== Bacillus subtilis Putative pyruvate, phosphate dikinase regulatory protein (yqfL) [P54470] ==

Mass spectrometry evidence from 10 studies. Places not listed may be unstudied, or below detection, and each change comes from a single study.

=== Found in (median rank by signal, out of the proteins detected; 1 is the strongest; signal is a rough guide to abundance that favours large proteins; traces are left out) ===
- pellicle biofilm	no. 540 of 2500 (1 study)
- cultured cells	no. 640 of 1700 (7 studies, 560 to 810)
- spores and germinating cells	no. 660 of 1500 (1 study)
- spores	no. 930 of 1300 (1 study)

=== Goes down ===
- ymcA deletion vs wild type, late exponential phase — Bacillus subtilis 168 cells grown in LB — 1.5-fold (n=4)
- ymcA deletion vs (p)ppGpp0 parent, late exponential phase — Bacillus subtilis 168 cells grown in LB — 1.5-fold (n=4)